Title: DDX23, Uncharacterized protein, Cavia porcellus

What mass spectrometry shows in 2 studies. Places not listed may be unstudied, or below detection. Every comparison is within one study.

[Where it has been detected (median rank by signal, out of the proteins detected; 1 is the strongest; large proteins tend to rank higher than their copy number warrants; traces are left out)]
retina: #520 of 6600 (1 study)
choroid: #1300 of 6700 (1 study)
sclera: #1400 of 6100 (1 study)

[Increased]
left ventricle free wall of guinea pig hearts; aortic constriction plus isoproterenol heart failure vs sham control: 1.5x (n=4)